## Equus caballus NRAS, small monomeric GTPase [A0A9L0TMI2]

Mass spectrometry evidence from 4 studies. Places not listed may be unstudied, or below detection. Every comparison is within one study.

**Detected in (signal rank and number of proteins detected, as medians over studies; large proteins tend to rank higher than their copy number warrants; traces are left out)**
- articular cartilage [#710 of 3000 (1 study)]
- superficial digital flexor tendon [#930 of 4600 (1 study)]
- endometrium [#660 of 2000 (1 study)]
- deep digital flexor tendon [#940 of 3900 (1 study)]
- common digital extensor tendon [#1100 of 3800 (1 study)]
- myofibroblasts [#1100 of 3200 (1 study)]